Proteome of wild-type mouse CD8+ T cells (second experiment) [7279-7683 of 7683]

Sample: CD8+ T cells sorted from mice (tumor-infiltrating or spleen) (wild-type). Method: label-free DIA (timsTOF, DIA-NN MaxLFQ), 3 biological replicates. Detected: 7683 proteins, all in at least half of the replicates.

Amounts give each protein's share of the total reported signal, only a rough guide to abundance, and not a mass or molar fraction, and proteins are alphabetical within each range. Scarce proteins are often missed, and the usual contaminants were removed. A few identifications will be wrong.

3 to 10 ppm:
Abhd17a – Alpha/beta hydrolase domain-containing protein 17A
Actmap – Actin maturation protease
Acyp2 – Acylphosphatase-2
Adam8 – Disintegrin and metalloproteinase domain-containing protein 8
Agap1 – Arf-GAP with GTPase, ANK repeat and PH domain-containing protein 1
Agrn – Agrin
Agtpbp1 – Cytosolic carboxypeptidase 1
Ak5 – Adenylate kinase isoenzyme 5
Akap7 – A-kinase anchor protein 7 isoform gamma
Alg13 – UDP-N-acetylglucosamine transferase subunit ALG13
Ammecr1 – Nuclear protein AMMECR1
Anapc11 – Anaphase-promoting complex subunit 11
Ankrd54 – Ankyrin repeat domain-containing protein 54
Ap3s2 – AP-3 complex subunit sigma-2
Apol9b – Apolipoprotein L 9b
Appbp2 – Amyloid protein-binding protein 2
Aptx – Aprataxin
Arel1 – Apoptosis-resistant E3 ubiquitin protein ligase 1
Arid5a – AT-rich interactive domain-containing protein 5A
Arl13b – ADP-ribosylation factor-like protein 13B
Arl2bp – ADP-ribosylation factor-like protein 2-binding protein
Armc5 – Armadillo repeat-containing protein 5
Asf1b – Histone chaperone ASF1B
Atad5 – ATPase family AAA domain-containing protein 5
Atp6v0d2 – V-type proton ATPase subunit d 2
Atrnl1 – Attractin-like protein 1
Azi2 – 5-azacytidine-induced protein 2
B3gnt7 – UDP-GlcNAc:betaGal beta-1,3-N-acetylglucosaminyltransferase 7
Bbs7 – BBSome complex member BBS7
Bcor – BCL-6 corepressor
Bdh2 – Dehydrogenase/reductase SDR family member 6
Bhlhe40 – Class E basic helix-loop-helix protein 40
Btla – B- and T-lymphocyte attenuator
Caap1 – Caspase activity and apoptosis inhibitor 1
Cacnb3 – Voltage-dependent L-type calcium channel subunit beta-3
Ccdc167 – Coiled-coil domain-containing protein 167
Ccdc69 – Coiled-coil domain-containing protein 69
Ccdc77 – Coiled-coil domain-containing protein 77
Ccr7 – C-C chemokine receptor type 7
Ccsap – Centriole, cilia and spindle-associated protein
Cd244 – Natural killer cell receptor 2B4
Cd28 – T-cell-specific surface glycoprotein CD28
Cd79a – B-cell antigen receptor complex-associated protein alpha chain
Cdc45 – Cell division control protein 45 homolog
Cenpi – Centromere protein I
Cenpp – Centromere protein P
Cenpu – Centromere protein U
Cep112 – Centrosomal protein of 112 kDa
Cep170b – Centrosomal protein of 170 kDa protein B
Cep350 – Centrosome-associated protein 350
Cep63 – Centrosomal protein of 63 kDa
Cgn – Cingulin
Cgnl1 – Cingulin-like protein 1
Chfr – E3 ubiquitin-protein ligase CHFR
Chn2 – Beta-chimaerin
Chpf – Chondroitin sulfate synthase 2
Clec4a3 – C-type lectin domain family 4, member a3
Clk2 – Dual specificity protein kinase CLK2
Clspn – Claspin
Cnnm2 – Metal transporter CNNM2
Cnst – Consortin
Commd8 – COMM domain-containing protein 8
Cop1 – E3 ubiquitin-protein ligase COP1
Cradd – Death domain-containing protein CRADD
Crlf1 – Cytokine receptor-like factor 1
Crmp1 – Dihydropyrimidinase-related protein 1
Cytip – Cytohesin-interacting protein
Dab2ip – Disabled homolog 2-interacting protein
Dagla – Diacylglycerol lipase-alpha
Dcaf10 – DDB1- and CUL4-associated factor 10
Dctn3 – Dynactin subunit 3
Dcun1d3 – DCN1-like protein 3
Ddr2 – Discoidin domain-containing receptor 2
Def8 – Differentially expressed in FDCP 8
Dennd11 – DENN domain-containing protein 11
Dennd3 – DENN domain-containing protein 3
Dennd5a – DENN domain-containing protein 5A
Dhtkd1 – 2-oxoadipate dehydrogenase complex component E1
Dhx32 – Putative pre-mRNA-splicing factor ATP-dependent RNA helicase DHX32
Dnaja4 – DnaJ homolog subfamily A member 4
Dolk – Dolichol kinase
Dtnb – Dystrobrevin beta
Dus1l – tRNA-dihydrouridine(16/17) synthase [NAD(P)(+)]-like
Dusp1 – Dual specificity protein phosphatase 1
Dync2h1 – Cytoplasmic dynein 2 heavy chain 1
Dync2i1 – Cytoplasmic dynein 2 intermediate chain 1
Dync2li1 – Cytoplasmic dynein 2 light intermediate chain 1
Dysf – Dysferlin
Eaf1 – ELL-associated factor 1
Ect2 – Protein ECT2
Edrf1 – Erythroid differentiation-related factor 1
Enpp5 – Ectonucleotide pyrophosphatase/phosphodiesterase family member 5
Ercc1 – DNA excision repair protein ERCC-1
Errfi1 – ERBB receptor feedback inhibitor 1
Espl1 – Separin
Ext1 – Exostosin-1
Ezh1 – Histone-lysine N-methyltransferase EZH1
F2 – Prothrombin
F8a1 – 40-kDa huntingtin-associated protein
Fam133b – Protein FAM133B
Fam83h – Protein FAM83H
Fap – Prolyl endopeptidase FAP
Fbh1 – F-box DNA helicase 1
Fbrs – Probable fibrosin-1
Fbxl17 – F-box/LRR-repeat protein 17
Fbxo45 – F-box/SPRY domain-containing protein 1
Fbxw9 – F-box/WD repeat-containing protein 9
Fetub – Fetuin-B
Fhit – Bis(5'-adenosyl)-triphosphatase
Fkbp14 – Peptidyl-prolyl cis-trans isomerase FKBP14
Fkrp – Ribitol 5-phosphate transferase FKRP
Flywch1 – FLYWCH-type zinc finger-containing protein 1
Fmc1 – Protein FMC1 homolog
Fosb – Protein FosB
Foxn3 – Forkhead box protein N3
Frk – Tyrosine-protein kinase FRK
Frs2 – Fibroblast growth factor receptor substrate 2
Fry – Protein furry homolog
Galnt12 – Polypeptide N-acetylgalactosaminyltransferase 12
Gas2l1 – GAS2-like protein 1
Get1 – Guided entry of tail-anchored proteins factor 1
Gfra2 – GDNF family receptor alpha-2
Gid4 – Glucose-induced degradation protein 4 homolog
Gid8 – Glucose-induced degradation protein 8 homolog
Gins4 – DNA replication complex GINS protein SLD5
Gnb1l – Guanine nucleotide-binding protein subunit beta-like protein 1
Gon4l – GON-4-like protein
Gpr68 – G-protein coupled receptor 68
Gprc5b – G-protein coupled receptor family C group 5 member B
Gpsm2 – G-protein-signaling modulator 2
Gramd2b – GRAM domain-containing protein 2B
Gsdma – Gasdermin-A
Gsta4 – Glutathione S-transferase A4
Gstm4 – Glutathione S-transferase Mu 4
Gzmk – Granzyme K
Haspin – Serine/threonine-protein kinase haspin
Herc6 – E3 ISG15--protein ligase Herc6
Homer1 – Homer protein homolog 1
Hps4 – BLOC-3 complex member HPS4
Ice1 – Little elongation complex subunit 1
Icmt – Protein-S-isoprenylcysteine O-methyltransferase
Ids – Iduronate 2-sulfatase
Ifit1bl1 – Interferon induced protein with tetratricpeptide repeats 1B like 1
Ift56 – Intraflagellar transport protein 56
Igf2bp1 – Insulin-like growth factor 2 mRNA-binding protein 1
Ighv1-5 – Immunoglobulin heavy variable V1-5
Ighv5-12 – Immunoglobulin heavy variable 5-12
Igkv4-91 – Immunoglobulin kappa chain variable 4-91
Iqcb1 – IQ calmodulin-binding motif-containing protein 1
Iqce – IQ domain-containing protein E
Irf1 – Interferon regulatory factor 1
Irs1 – Insulin receptor substrate 1
Itm2c – Integral membrane protein 2C
Jade3 – Protein Jade-3
Jakmip1 – Janus kinase and microtubule-interacting protein 1
Jarid2 – Protein Jumonji
Jcad – Junctional cadherin 5-associated protein
Kat6b – Histone acetyltransferase KAT6B
Kctd12b – Potassium channel tetramerisation domain containing 12b
Kdm2b – Lysine-specific demethylase 2B
Klhl5 – Kelch-like 5
Kng1 – Kininogen-1
Kynu – Kynureninase
Lama4 – Laminin subunit alpha-4
Llgl2 – LLGL scribble cell polarity complex component 2
Lmtk2 – Serine/threonine-protein kinase LMTK2
Lrrn4cl – LRRN4 C-terminal-like protein
Ltbp4 – Latent-transforming growth factor beta-binding protein 4
Lztr1 – Leucine-zipper-like transcriptional regulator 1
Maml2 – Mastermind like transcriptional coactivator 2
Map1a – Microtubule-associated protein 1A
Map1lc3a – Microtubule-associated protein 1 light chain 3 alpha
Map3k1 – Mitogen-activated protein kinase kinase kinase 1
Mblac1 – Metallo-beta-lactamase domain-containing protein 1
Mcph1 – Microcephalin
Mdfic – MyoD family inhibitor domain-containing protein
Med13l – Mediator of RNA polymerase II transcription subunit 13-like
Med26 – Mediator of RNA polymerase II transcription subunit 26
Med7 – Mediator of RNA polymerase II transcription subunit 7
Meis1 – Homeobox protein Meis1
Mettl25 – Probable methyltransferase-like protein 25
Mex3d – RNA-binding protein MEX3D
Mfsd9 – Major facilitator superfamily domain-containing protein 9
Mib2 – E3 ubiquitin-protein ligase MIB2
Mid1 – E3 ubiquitin-protein ligase Midline-1
Mif4gd – MIF4G domain-containing protein
Mplkip – M-phase-specific PLK1-interacting protein
Mpp7 – MAGUK p55 subfamily member 7
Mrps10 – Small ribosomal subunit protein uS10m
Ms4a1 – B-lymphocyte antigen CD20
Mtg2 – Mitochondrial ribosome-associated GTPase 2
Mtss2 – Protein MTSS 2
Nav3 – Neuron navigator 3
Nbr1 – Next to BRCA1 gene 1 protein
Nccrp1 – F-box only protein 50
Nckap5l – Nck-associated protein 5-like
Ncoa7 – Nuclear receptor coactivator 7
Ndor1 – NADPH-dependent diflavin oxidoreductase 1
Nemp2 – Nuclear envelope integral membrane protein 2
Nfkbie – NF-kappa-B inhibitor epsilon
Nhej1 – Non-homologous end-joining factor 1
Nme6 – Nucleoside diphosphate kinase 6
Nod1 – Nucleotide-binding oligomerization domain-containing protein 1
Nptxr – Neuronal pentraxin receptor
Nqo1 – NAD(P)H dehydrogenase [quinone] 1
Nrros – Transforming growth factor beta activator LRRC33
Nudt13 – NAD(P)H pyrophosphatase NUDT13, mitochondrial
Obi1 – ORC ubiquitin ligase 1
Ogfrl1 – Opioid growth factor receptor-like protein 1
Osbpl10 – Oxysterol-binding protein-related protein 10
Parp16 – Protein mono-ADP-ribosyltransferase PARP16
Paxx – Protein PAXX
Pbx3 – Pre-B-cell leukemia transcription factor 3
Pcgf6 – Polycomb group RING finger protein 6
Pclaf – PCNA-associated factor
Pcnx3 – Pecanex-like protein 3
Pex13 – Peroxisomal membrane protein PEX13
Pex19 – Peroxisomal biogenesis factor 19
Phactr2 – Phosphatase and actin regulator
Phlpp1 – PH domain leucine-rich repeat-containing protein phosphatase 1
Phyh – Phytanoyl-CoA dioxygenase, peroxisomal
Pigq – Phosphatidylinositol N-acetylglucosaminyltransferase subunit Q
Pimreg – Protein PIMREG
Pira2 – Paired-Ig-like receptor A2
Pitpnm2 – Membrane-associated phosphatidylinositol transfer protein 2
Pla2g6 – 85/88 kDa calcium-independent phospholipase A2
Plekhh2 – Pleckstrin homology domain-containing family H member 2
Plxdc2 – Plexin domain-containing protein 2
Pnrc1 – Proline-rich nuclear receptor coactivator 1
Podnl1 – Podocan-like protein 1
Pomgnt2 – Protein O-linked-mannose beta-1,4-N-acetylglucosaminyltransferase 2
Ppl – Periplakin
Ppp1r13b – Apoptosis-stimulating of p53 protein 1
Ppp1r35 – Protein phosphatase 1 regulatory subunit 35
Ppp2r3a – 3222402P14Rik protein
Prdm10 – PR domain zinc finger protein 10
Prkd1 – Serine/threonine-protein kinase D1
Ptpn21 – Tyrosine-protein phosphatase non-receptor type 21
Pwwp3a – PWWP domain-containing DNA repair factor 3A
Q149G0 – UPF0561 protein C2orf68 homolog
Qser1 – Glutamine and serine-rich protein 1
Qsox1 – Sulfhydryl oxidase 1
Rab37 – Ras-related protein Rab-37
Ralgps2 – Ras-specific guanine nucleotide-releasing factor RalGPS2
Rarb – Retinoic acid receptor beta
Rassf4 – Ras association domain-containing protein 4
Rbm38 – RNA-binding protein 38
Relt – Tumor necrosis factor receptor superfamily member 19L
Repin1 – DNA-binding protein REPIN1
Rgl3 – Ral guanine nucleotide dissociation stimulator-like 3
Rgs12 – Regulator of G-protein signaling 12
Rinl – Ras and Rab interactor-like protein
Rnf138 – E3 ubiquitin-protein ligase RNF138
Rnf169 – E3 ubiquitin-protein ligase RNF169
Rnf34 – E3 ubiquitin-protein ligase RNF34
Rnf41 – E3 ubiquitin-protein ligase NRDP1
Rnf6 – E3 ubiquitin-protein ligase RNF6
Rrn3 – RNA polymerase I-specific transcription initiation factor RRN3
Rsrc1 – Serine/Arginine-related protein 53
S1pr1 – Sphingosine 1-phosphate receptor 1
Scaper – S phase cyclin A-associated protein in the ER
Scml4 – Sex comb on midleg-like protein 4
Sell – L-selectin
Sergef – Secretion-regulating guanine nucleotide exchange factor
Serpinb2 – Plasminogen activator inhibitor 2, macrophage
Serpinf2 – Alpha-2-antiplasmin
Serping1 – Plasma protease C1 inhibitor
Sesn1 – Sestrin-1
Sesn2 – Sestrin-2
Setd5 – Histone-lysine N-methyltransferase SETD5
Sgce – Epsilon-sarcoglycan
Sgo1 – Shugoshin 1
Sh2b2 – SH2B adapter protein 2
Shb – SH2 domain-containing adapter protein B
Sik2 – Serine/threonine-protein kinase SIK2
Sike1 – Suppressor of IKBKE 1
Sirt6 – NAD-dependent protein deacylase sirtuin-6
Sit1 – Signaling threshold-regulating transmembrane adapter 1
Ska1 – SKA complex subunit 1
Skt – Sickle tail protein
Slc25a25 – Mitochondrial adenyl nucleotide antiporter SLC25A25
Slc25a26 – Mitochondrial S-adenosylmethionine carrier protein
Slc25a42 – Mitochondrial coenzyme A transporter SLC25A42
Slc25a44 – Solute carrier family 25 member 44
Slc35b3 – Adenosine 3'-phospho 5'-phosphosulfate transporter 2
Slc35e2a – Solute carrier family 35 member E2A
Slc40a1 – Ferroportin
Slc7a7 – Y+L amino acid transporter 1
Slco2b1 – Solute carrier organic anion transporter family member 2B1
Slit2 – Slit homolog 2 protein
Smad5 – Mothers against decapentaplegic homolog 5
Smox – Spermine oxidase
Snrnp25 – U11/U12 small nuclear ribonucleoprotein 25 kDa protein
Sntb1 – Beta-1-syntrophin
Spata31d1b – Spermatogenesis associated 31 subfamily D, member 1B
Spata31h1 – SPATA31 subfamily H member 1
Spindoc – Spindlin interactor and repressor of chromatin-binding protein
Srebf2 – Sterol regulatory element-binding protein 2
Srr – Serine racemase
Stard8 – StAR-related lipid transfer protein 8
Stau2 – Double-stranded RNA-binding protein Staufen homolog 2
Stx3 – Syntaxin-3
Stxbp4 – Syntaxin-binding protein 4
Supt20h – Transcription factor SPT20 homolog
Taf11 – Transcription initiation factor TFIID subunit 11
Taf12 – Transcription initiation factor TFIID subunit 12
Taf1b – TATA box-binding protein-associated factor RNA polymerase I subunit B
Taf1c – TATA box-binding protein-associated factor RNA polymerase I subunit C
Taok2 – Serine/threonine-protein kinase TAO2
Tatdn2 – TatD DNase domain containing 2
Tbc1d14 – TBC1 domain family member 14
Tbc1d7 – TBC1 domain family member 7
Tcf7l2 – Transcription factor 7-like 2
Tcp11l1 – T-complex protein 11-like protein 1
Tent5a – Terminal nucleotidyltransferase 5A
Tet2 – Methylcytosine dioxygenase TET2
Tfap4 – Activator protein 4
Thap4 – Peroxynitrite isomerase THAP4
Thbs3 – Thrombospondin-3
Timm9 – Mitochondrial import inner membrane translocase subunit Tim9
Tinagl1 – Tubulointerstitial nephritis antigen-like
Tlr1 – Toll-like receptor 1
Tlr6 – Toll-like receptor 6
Tmem129 – E3 ubiquitin-protein ligase TM129
Tmem161b – Transmembrane protein 161B
Tmem186 – Transmembrane protein 186
Tmem67 – Meckelin
Tmem71 – Transmembrane protein 71
Tmtc4 – Protein O-mannosyl-transferase TMTC4
Tmub2 – Transmembrane and ubiquitin-like domain-containing protein 2
Tnik – Traf2 and NCK-interacting protein kinase
Tnrc18 – Trinucleotide repeat-containing gene 18 protein
Top3a – DNA topoisomerase 3-alpha
Traf3ip2 – E3 ubiquitin ligase TRAF3IP2
Trav16n – T cell receptor alpha variable 16n
Trim12a – Tripartite motif-containing protein 12A
Trim30d – Tripartite motif-containing 30D
Trim35 – E3 ubiquitin-protein ligase TRIM35
Tsen15 – tRNA-splicing endonuclease subunit Sen15
Tst – Thiosulfate sulfurtransferase
Ttc8 – Tetratricopeptide repeat protein 8
Ttk – Dual specificity protein kinase TTK
Twnk – Twinkle mtDNA helicase
Txndc16 – Thioredoxin domain-containing protein 16
Ucp2 – Dicarboxylate carrier UCP2
Ulk1 – Serine/threonine-protein kinase ULK1
Unc5b – Netrin receptor UNC5B
Usp1 – Ubiquitin carboxyl-terminal hydrolase 1
Usp18 – Ubl carboxyl-terminal hydrolase 18
Usp32 – Ubiquitin carboxyl-terminal hydrolase 32
Usp33 – Ubiquitin carboxyl-terminal hydrolase 33
Xylt1 – Xylosyltransferase 1
Yaf2 – YY1-associated factor 2
Ydjc – Carbohydrate deacetylase
Yes1 – Tyrosine-protein kinase Yes
Zbtb21 – Zinc finger and BTB domain containing 21
Zc3h12d – Probable ribonuclease ZC3H12D
Zcchc2 – Zinc finger CCHC domain-containing protein 2
Zcchc4 – rRNA N(6)-adenosine-methyltransferase ZCCHC4
Zfand3 – AN1-type zinc finger protein 3
Zfp217 – Zinc finger protein 217
Zfp266 – Zinc finger protein 266
Zfp358 – Zinc finger protein 358
Zfp362 – Zinc finger protein 362
Zfp64 – Zinc finger protein 64
Zfp68 – KRAB-containing zinc-finger protein KRAZ2
Zfp809 – Zinc finger protein 809
Zfp84 – Zinc finger protein 84
Zfp866 – Zinc finger protein 866
Zfpm2 – Zinc finger protein ZFPM2
Zkscan3 – Zinc finger protein with KRAB and SCAN domains 3
Zmat3 – Zinc finger matrin-type protein 3
Zmiz2 – Zinc finger MIZ domain-containing protein 2
Znf32 – Zinc finger protein 32
Znf511 – Zinc finger protein 511
Znf513 – Zinc finger protein 513
Znf574 – Zinc finger protein 574
Znf608 – Zinc finger protein 608
Znf652 – Zinc finger protein 652
Znf691 – Zinc finger protein 691
Znf740 – Zinc finger protein 740
Znrf2 – E3 ubiquitin-protein ligase ZNRF2
Zscan26 – Zinc finger and SCAN domain-containing protein 26

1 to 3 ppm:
Ank1 – Ankyrin-1
Arhgap24 – Rho GTPase-activating protein 24
Arid3b – AT-rich interactive domain-containing protein 3B
Atxn7l3 – Ataxin-7-like protein 3
Bdp1 – Transcription factor TFIIIB component B'' homolog
Endov – Endonuclease V
Fbxo33 – F-box only protein 33
Igkv8-27 – Immunoglobulin kappa chain variable 8-27
Phka1 – Phosphorylase b kinase regulatory subunit alpha, skeletal muscle isoform
Ppm1m – Protein phosphatase 1M
Psmg4 – Proteasome assembly chaperone 4
Ptprk – Receptor-type tyrosine-protein phosphatase kappa
Rc3h2 – Roquin-2
Rfesd – Rieske domain-containing protein
Rgl1 – Ral guanine nucleotide dissociation stimulator-like 1
Rnf166 – E3 ubiquitin-protein ligase RNF166
Slx4 – Structure-specific endonuclease subunit SLX4
Slx4ip – Protein SLX4IP
Tafazzin – Tafazzin
Tlr5 – Toll-like receptor 5
Txndc11 – Thioredoxin domain-containing protein 11
Zfp646 – Zinc finger protein 646